## DPP4 – Dipeptidyl peptidase 4, Canis lupus

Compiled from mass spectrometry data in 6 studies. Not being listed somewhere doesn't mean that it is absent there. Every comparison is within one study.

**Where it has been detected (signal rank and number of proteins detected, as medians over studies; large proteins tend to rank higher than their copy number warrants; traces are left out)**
• endothelial colony-forming cells | no. 87 of 7200 (1 study)
• palaeofaeces | no. 21 of 33 (1 study)
• mammary tumor | no. 500 of 2000 (1 study)

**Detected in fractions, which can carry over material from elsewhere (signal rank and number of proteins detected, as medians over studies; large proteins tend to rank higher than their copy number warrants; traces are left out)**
• ileum, mucus | no. 65 of 3100 (1 study)
• jejunum, mucus | no. 140 of 3500 (1 study)
• duodenum, mucus | no. 160 of 3300 (1 study)
• cecum, mucus | no. 210 of 2700 (1 study)
• proximal colon, mucus | no. 230 of 3200 (1 study)
• distal colon, mucus | no. 250 of 3600 (1 study)
• cerebrospinal fluid, extracellular vesicles | no. 200 of 1300 (1 study)
• dog uterine stromal cells, extracellular vesicles | no. 410 of 2200 (1 study)

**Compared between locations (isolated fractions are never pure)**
• SEC fraction 3 vs SEC fraction 4 [pooled cerebrospinal fluid from dogs]: 73× higher (n=3)
• SEC fraction 3 vs SEC fraction 5 [pooled cerebrospinal fluid from dogs]: 22× higher (n=3)